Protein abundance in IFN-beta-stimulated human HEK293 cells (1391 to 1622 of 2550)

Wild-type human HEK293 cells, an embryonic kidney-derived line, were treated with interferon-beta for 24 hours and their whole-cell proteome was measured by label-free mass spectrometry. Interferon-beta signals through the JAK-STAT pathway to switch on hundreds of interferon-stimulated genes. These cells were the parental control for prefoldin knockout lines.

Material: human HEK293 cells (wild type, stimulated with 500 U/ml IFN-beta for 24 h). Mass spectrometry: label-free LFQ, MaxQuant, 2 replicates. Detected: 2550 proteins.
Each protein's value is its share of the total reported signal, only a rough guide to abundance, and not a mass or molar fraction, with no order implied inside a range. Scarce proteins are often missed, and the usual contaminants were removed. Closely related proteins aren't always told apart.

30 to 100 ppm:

| gene | name |
| --- | --- |
| AAAS | Aladin |
| AARS2 | Alanine--tRNA ligase, mitochondrial |
| AASS | Alpha-aminoadipic semialdehyde synthase, mitochondrial |
| ACACA | Acetyl-CoA carboxylase 1 |
| ACADSB | Short/branched chain specific acyl-CoA dehydrogenase, mitochondrial |
| ACOX1 | Peroxisomal acyl-coenzyme A oxidase 1 |
| ALDH1A2 | Retinal dehydrogenase 2 |
| ANAPC7 | Anaphase-promoting complex subunit 7 |
| ANK3 | Ankyrin-3 |
| APMAP | Adipocyte plasma membrane-associated protein |
| AQR | RNA helicase aquarius |
| ARHGEF2 | Rho guanine nucleotide exchange factor 2 |
| ARPC3 | Actin-related protein 2/3 complex subunit 3 |
| ARPC5L | Actin-related protein 2/3 complex subunit 5-like protein |
| ATAD1 | Outer mitochondrial transmembrane helix translocase |
| ATP2B1 | Plasma membrane calcium-transporting ATPase 1 |
| ATP6V1C1 | V-type proton ATPase subunit C 1 |
| ATP6V1E1 | V-type proton ATPase subunit E 1 |
| BPNT1 | 3'(2'),5'-bisphosphate nucleotidase 1 |
| BRD2 | Bromodomain-containing protein 2 |
| C12orf57 | Protein C10 |
| CBS | Cystathionine beta-synthase |
| CELF2 | CUGBP Elav-like family member 2 |
| CENPV | Centromere protein V |
| CHD8 | Chromodomain-helicase-DNA-binding protein 8 |
| CHERP | Calcium homeostasis endoplasmic reticulum protein |
| CLASP1 | CLIP-associating protein 1 |
| CLPTM1 | Putative lipid scramblase CLPTM1 |
| COASY | Bifunctional coenzyme A synthase |
| COIL | Coilin |
| COPS3 | COP9 signalosome complex subunit 3 |
| COPS5 | COP9 signalosome complex subunit 5 |
| CPNE1 | Copine-1 |
| CPOX | Oxygen-dependent coproporphyrinogen-III oxidase, mitochondrial |
| CPSF1 | Cleavage and polyadenylation specificity factor subunit 1 |
| CSNK2A2 | Casein kinase II subunit alpha' |
| CSTF3 | Cleavage stimulation factor subunit 3 |
| CTBP2 | C-terminal-binding protein 2 |
| CTNND1 | Catenin delta-1 |
| CUL1 | Cullin-1 |
| CWC27 | Spliceosome-associated protein CWC27 homolog |
| CYB5A | Cytochrome b5 |
| DCAF7 | DDB1- and CUL4-associated factor 7 |
| DDAH2 | Putative hydrolase DDAH2 |
| DDI2 | Protein DDI1 homolog 2 |
| DDX56 | Probable ATP-dependent RNA helicase DDX56 |
| DERA | Deoxyribose-phosphate aldolase |
| DHRS7 | Dehydrogenase/reductase SDR family member 7 |
| DHX16 | Pre-mRNA-splicing factor ATP-dependent RNA helicase DHX16 |
| DHX30 | ATP-dependent RNA helicase DHX30 |
| DHX57 | Putative ATP-dependent RNA helicase DHX57 |
| DIS3 | Exosome complex exonuclease RRP44 |
| DR1 | Protein Dr1 |
| DYNC1LI1 | Cytoplasmic dynein 1 light intermediate chain 1 |
| ECI2 | Enoyl-CoA delta isomerase 2 |
| EDC3 | Enhancer of mRNA-decapping protein 3 |
| EEA1 | Early endosome antigen 1 |
| EEF1A2 | Elongation factor 1-alpha 2 |
| EIF2A | Eukaryotic translation initiation factor 2A |
| EIF4A2 | Eukaryotic initiation factor 4A-II |
| EIF4G3 | Eukaryotic translation initiation factor 4 gamma 3 |
| EMC1 | ER membrane protein complex subunit 1 |
| EPCAM | Epithelial cell adhesion molecule |
| FAF1 | FAS-associated factor 1 |
| FKBP5 | Peptidyl-prolyl cis-trans isomerase FKBP5 |
| FMR1 | Fragile X messenger ribonucleoprotein 1 |
| FUCA1 | Tissue alpha-L-fucosidase |
| FXR2 | RNA-binding protein FXR2 |
| GATAD2A | Transcriptional repressor p66-alpha |
| GNL1 | Guanine nucleotide-binding protein-like 1 |
| GORASP2 | Golgi reassembly-stacking protein 2 |
| GRB2 | Growth factor receptor-bound protein 2 |
| GRSF1 | G-rich sequence factor 1 |
| GSS | Glutathione synthetase |
| GTPBP1 | GTP-binding protein 1 |
| HDHD2 | Haloacid dehalogenase-like hydrolase domain-containing protein 2 |
| HIBCH | 3-hydroxyisobutyryl-CoA hydrolase, mitochondrial |
| HIGD1A | HIG1 domain family member 1A, mitochondrial |
| HMGA2 | High mobility group protein HMGI-C |
| HSDL2 | Hydroxysteroid dehydrogenase-like protein 2 |
| HSPA13 | Heat shock 70 kDa protein 13 |
| HSPBP1 | Hsp70-binding protein 1 |
| IDI1 | Isopentenyl-diphosphate Delta-isomerase 1 |
| IFT25 | Intraflagellar transport protein 25 homolog |
| IGF2BP2 | Insulin-like growth factor 2 mRNA-binding protein 2 |
| IK | Protein Red |
| IMPA1 | Inositol monophosphatase 1 |
| IST1 | IST1 homolog |
| KIF11 | Kinesin-like protein KIF11 |
| KLC4 | Kinesin light chain 4 |
| KPNA3 | Importin subunit alpha-4 |
| LAMTOR1 | Ragulator complex protein LAMTOR1 |
| LAP3 | Cytosol aminopeptidase |
| LIG3 | DNA ligase 3 |
| LPCAT1 | Lysophosphatidylcholine acyltransferase 1 |
| LRRFIP1 | Leucine-rich repeat flightless-interacting protein 1 |
| LSM12 | Protein LSM12 |
| LSM14A | Protein LSM14 homolog A |
| LSM2 | U6 snRNA-associated Sm-like protein LSm2 |
| MAP2K1 | Dual specificity mitogen-activated protein kinase kinase 1 |
| MAPRE2 | Microtubule-associated protein RP/EB family member 2 |
| MAVS | Mitochondrial antiviral-signaling protein |
| MCMBP | Mini-chromosome maintenance complex-binding protein |
| MCTS1 | Malignant T-cell-amplified sequence 1 |
| MDC1 | Mediator of DNA damage checkpoint protein 1 |
| ME1 | NADP-dependent malic enzyme |
| MGST3 | Glutathione S-transferase 3, mitochondrial |
| MIEN1 | Migration and invasion enhancer 1 |
| MMS19 | MMS19 nucleotide excision repair protein homolog |
| MMUT | Methylmalonyl-CoA mutase, mitochondrial |
| MRPL9 | Large ribosomal subunit protein bL9m |
| MRPS23 | Small ribosomal subunit protein mS23 |
| MRPS27 | Small ribosomal subunit protein mS27 |
| MRPS35 | Small ribosomal subunit protein mS35 |
| MTA2 | Metastasis-associated protein MTA2 |
| MTDH | Protein LYRIC |
| MTHFD2 | Bifunctional methylenetetrahydrofolate dehydrogenase/cyclohydrolase, mitochondrial |
| MTX1 | Metaxin-1 |
| MVK | Mevalonate kinase |
| MYG1 | MYG1 exonuclease |
| MYO1B | Unconventional myosin-Ib |
| NAA50 | N-alpha-acetyltransferase 50 |
| NAE1 | NEDD8-activating enzyme E1 regulatory subunit |
| NAMPT | Nicotinamide phosphoribosyltransferase |
| NAPG | Gamma-soluble NSF attachment protein |
| NCDN | Neurochondrin |
| NDUFA10 | NADH dehydrogenase [ubiquinone] 1 alpha subcomplex subunit 10, mitochondrial |
| NDUFA5 | NADH dehydrogenase [ubiquinone] 1 alpha subcomplex subunit 5 |
| NDUFA8 | NADH dehydrogenase [ubiquinone] 1 alpha subcomplex subunit 8 |
| NDUFS8 | NADH dehydrogenase [ubiquinone] iron-sulfur protein 8, mitochondrial |
| NHLRC2 | NHL repeat-containing protein 2 |
| NHP2 | H/ACA ribonucleoprotein complex subunit 2 |
| NIP7 | 60S ribosome subunit biogenesis protein NIP7 homolog |
| NIPSNAP1 | Protein NipSnap homolog 1 |
| NLE1 | Notchless protein homolog 1 |
| NSA2 | Ribosome biogenesis protein NSA2 homolog |
| NTMT1 | N-terminal Xaa-Pro-Lys N-methyltransferase 1 |
| NUDT1 | Oxidized purine nucleoside triphosphate hydrolase |
| NUF2 | Kinetochore protein Nuf2 |
| NUP43 | Nucleoporin Nup43 |
| NUP85 | Nuclear pore complex protein Nup85 |
| NXF1 | Nuclear RNA export factor 1 |
| NXN | Nucleoredoxin |
| OCIAD1 | OCIA domain-containing protein 1 |
| OSBP | Oxysterol-binding protein 1 |
| P4HA1 | Prolyl 4-hydroxylase subunit alpha-1 |
| PACSIN2 | Protein kinase C and casein kinase substrate in neurons protein 2 |
| PAIP1 | Polyadenylate-binding protein-interacting protein 1 |
| PAWR | PRKC apoptosis WT1 regulator protein |
| PCK2 | Phosphoenolpyruvate carboxykinase [GTP], mitochondrial |
| PDCD2L | Programmed cell death protein 2-like |
| PDS5A | Sister chromatid cohesion protein PDS5 homolog A |
| PEA15 | Astrocytic phosphoprotein PEA-15 |
| PHF6 | PHD finger protein 6 |
| PLP2 | Proteolipid protein 2 |
| PM20D2 | Xaa-Arg dipeptidase |
| PNO1 | RNA-binding protein PNO1 |
| POLA2 | DNA polymerase alpha subunit B |
| POLR2C | DNA-directed RNA polymerase II subunit RPB3 |
| POLR2G | DNA-directed RNA polymerase II subunit RPB7 |
| POLR2H | DNA-directed RNA polymerases I, II, and III subunit RPABC3 |
| POR | NADPH--cytochrome P450 reductase |
| PPAT | Amidophosphoribosyltransferase |
| PPIL4 | Peptidyl-prolyl cis-trans isomerase-like 4 |
| PPP1R7 | Protein phosphatase 1 regulatory subunit 7 |
| PPP1R8 | Nuclear inhibitor of protein phosphatase 1 |
| PPP5C | Serine/threonine-protein phosphatase 5 |
| PRKAG1 | 5'-AMP-activated protein kinase subunit gamma-1 |
| PRPF31 | U4/U6 small nuclear ribonucleoprotein Prp31 |
| PURA | Transcriptional activator protein Pur-alpha |
| PWP1 | Periodic tryptophan protein 1 homolog |
| PYGB | Glycogen phosphorylase, brain form |
| RABGGTA | Geranylgeranyl transferase type-2 subunit alpha |
| RAVER1 | Ribonucleoprotein PTB-binding 1 |
| RBM12 | RNA-binding protein 12 |
| RBM14 | RNA-binding protein 14 |
| RBM28 | RNA-binding protein 28 |
| RFC2 | Replication factor C subunit 2 |
| RHEB | GTP-binding protein Rheb |
| RPRD1A | Regulation of nuclear pre-mRNA domain-containing protein 1A |
| RRP1 | Ribosomal RNA processing protein 1 homolog A |
| RUFY1 | RUN and FYVE domain-containing protein 1 |
| SARS2 | Serine--tRNA ligase, mitochondrial |
| SCRIB | Protein scribble homolog |
| SDCBP | Syntenin-1 |
| SEC24C | Protein transport protein Sec24C |
| SERPINB1 | Leukocyte elastase inhibitor |
| SETD3 | Actin-histidine N-methyltransferase |
| SF3B6 | Splicing factor 3B subunit 6 |
| SH3BGRL | Adapter SH3BGRL |
| SMAD4 | Mothers against decapentaplegic homolog 4 |
| SMARCA4 | SWI/SNF-related matrix-associated actin-dependent regulator of chromatin subfamily A member 4 |
| SNRPF | Small nuclear ribonucleoprotein F |
| SNX6 | Sorting nexin-6 |
| SON | Protein SON |
| STAMBP | STAM-binding protein |
| STK26/STK25 | Serine/threonine-protein kinase 26 |
| STX7 | Syntaxin-7 |
| SUCLA2 | Succinate--CoA ligase [ADP-forming] subunit beta, mitochondrial |
| SUCLG2 | Succinate--CoA ligase [GDP-forming] subunit beta, mitochondrial |
| SULT1A1/SULT1A2 | Sulfotransferase 1A1 |
| SUPT6H | Transcription elongation factor SPT6 |
| TBCC | Tubulin-specific chaperone C |
| TCERG1 | Transcription elongation regulator 1 |
| THOC2 | THO complex subunit 2 |
| THOP1 | Thimet oligopeptidase |
| TKFC | Triokinase/FMN cyclase |
| TM9SF2 | Transmembrane 9 superfamily member 2 |
| TMED7 | Transmembrane emp24 domain-containing protein 7 |
| TMEM165 | Putative divalent cation/proton antiporter TMEM165 |
| TMT1A | Thiol S-methyltransferase TMT1A |
| TOMM34 | Mitochondrial import receptor subunit TOM34 |
| TOMM40 | Mitochondrial import receptor subunit TOM40 homolog |
| TRAPPC3 | Trafficking protein particle complex subunit 3 |
| TRIP6 | Thyroid receptor-interacting protein 6 |
| TRMT1L | tRNA (guanine(27)-N(2))-dimethyltransferase |
| TTC1 | Tetratricopeptide repeat protein 1 |
| TWF2 | Twinfilin-2 |
| UBA6 | Ubiquitin-like modifier-activating enzyme 6 |
| UBE2G1 | Ubiquitin-conjugating enzyme E2 G1 |
| UBR4 | E3 ubiquitin-protein ligase UBR4 |
| UBXN1 | UBX domain-containing protein 1 |
| UCHL3 | Ubiquitin carboxyl-terminal hydrolase isozyme L3 |
| UFC1 | Ubiquitin-fold modifier-conjugating enzyme 1 |
| UFL1 | E3 UFM1-protein ligase 1 |
| USP10 | Ubiquitin carboxyl-terminal hydrolase 10 |
| USP11 | Ubiquitin carboxyl-terminal hydrolase 11 |
| WDR18 | WD repeat-containing protein 18 |
| YES1 | Tyrosine-protein kinase Yes |
| ZC3H14 | Zinc finger CCCH domain-containing protein 14 |
| ZMPSTE24 | CAAX prenyl protease 1 homolog |
| ZNF428 | Zinc finger protein 428 |